Title: CG6316 – LD47413p in Drosophila melanogaster [Q8SZY9]

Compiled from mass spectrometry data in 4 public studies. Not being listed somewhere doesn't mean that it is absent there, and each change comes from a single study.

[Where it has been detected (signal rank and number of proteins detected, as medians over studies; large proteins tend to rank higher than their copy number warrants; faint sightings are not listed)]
- S2R+ cells; no. 2000 of 4200 (1 study)
- prepupa; no. 2600 of 6900 (1 study)
- larva; no. 2600 of 5000 (1 study)

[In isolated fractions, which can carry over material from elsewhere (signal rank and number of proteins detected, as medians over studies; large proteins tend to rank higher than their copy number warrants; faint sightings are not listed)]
- L2-4 cells, chromatin; no. 870 of 3400 (1 study)

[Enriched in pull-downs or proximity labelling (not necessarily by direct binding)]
- detour:GFP pull-down vs GFP alone [anti-GFP pull-downs from Drosophila S2 cells vs anti-GFP pull-downs from Drosophila S2 cells expressing GFP]: quantified only in detour:GFP (n=3)